## At5g12950 (Proline-tRNA ligase (DUF1680)) in Arabidopsis thaliana [AT5G12950]

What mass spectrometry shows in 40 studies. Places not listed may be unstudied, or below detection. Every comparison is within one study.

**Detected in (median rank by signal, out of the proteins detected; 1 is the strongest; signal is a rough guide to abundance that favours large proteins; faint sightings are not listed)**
• leaf epidermis; rank 250 of 3700 (1 study)
• leaf epidermis (Arabidopsis thaliana with Fusarium graminearum); rank 340 of 3600 (1 study)
• seed; rank 870 of 4600 (2 studies, 790 to 950)
• shoot; rank 1600 of 4800 (4 studies, 1100 to 3200)
• rosette; rank 1600 of 3800 (3 studies, 1300 to 1700)
• seedling; rank 1800 of 4700 (12 studies, middle half 1300 to 1900)
• leaf; rank 1400 of 3000 (7 studies, 240 to 1700)
• embryo; rank 1200 of 1900 (1 study)
• whole plant; rank 2000 of 4600 (5 studies, 1500 to 2400)
• dry seed; rank 1900 of 2800 (1 study)
• root; rank 3700 of 7100 (4 studies, 2100 to 4500)

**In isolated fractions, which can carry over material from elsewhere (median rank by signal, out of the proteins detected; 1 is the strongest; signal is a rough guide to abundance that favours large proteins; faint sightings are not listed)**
• leaf, cell wall; rank 54 of 2300 (1 study)
• leaf, apoplastic fluid; rank 190 of 1300 (1 study)
• hypocotyl, cytosol; rank 690 of 2900 (1 study)
• seed, monosomes; rank 1400 of 6300 (1 study)
• seed, polysomes; rank 1600 of 5300 (1 study)

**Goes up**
• imbibed (48 h) vs after-ripened seeds, monosomal fraction — seeds of Arabidopsis thaliana accession Cvi-0 — 3.5x (n=3)
• rof1 rof2 double mutant vs wild type, both at 22 °C — rof1 rof2 double mutant Arabidopsis thaliana seedlings vs wild-type Arabidopsis thaliana seedlings — 2.9x (n=3)
• lincomycin vs untreated, in Col-0 — 6-day-old Arabidopsis thaliana Col-0 seedlings — 1.7x (n=3)

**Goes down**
• pNHP2 line vs wild type — leaves of 28-day-old Arabidopsis thaliana plants — 1.7x (n=3)
• var1-1 mutant vs wild type, under cold stress at 12 °C — whole Arabidopsis thaliana plants — 4.2x (n=3)

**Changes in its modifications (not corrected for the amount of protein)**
• K413 ubiquitination (K-ε-GG) (AT5G12950): dexamethasone (10 µM, 6 h, VND7 induction) vs mock, in VND7-VP16-GR line — 10-day-old Arabidopsis thaliana seedlings — quantified only in VND7 DEX (n=4)
• K423 ubiquitination (K-ε-GG) (AT5G12950): dexamethasone (10 µM, 6 h, VND7 induction) vs mock, in VND7-VP16-GR line — 10-day-old Arabidopsis thaliana seedlings — quantified only in VND7 DEX (n=4)
• K47 ubiquitination (K-ε-GG) (AT5G12950): dexamethasone (10 µM, 6 h, VND7 induction) vs mock, in VND7-VP16-GR line — 10-day-old Arabidopsis thaliana seedlings — 6.1x higher (n=4)
• K712 ubiquitination (K-ε-GG) (AT5G12950): dexamethasone (10 µM, 6 h, VND7 induction) vs mock, in VND7-VP16-GR line — 10-day-old Arabidopsis thaliana seedlings — quantified only in VND7 DEX (n=4)
• K79 ubiquitination (K-ε-GG) (AT5G12950): dexamethasone (10 µM, 6 h, VND7 induction) vs mock, in VND7-VP16-GR line — 10-day-old Arabidopsis thaliana seedlings — quantified only in VND7 DEX (n=4)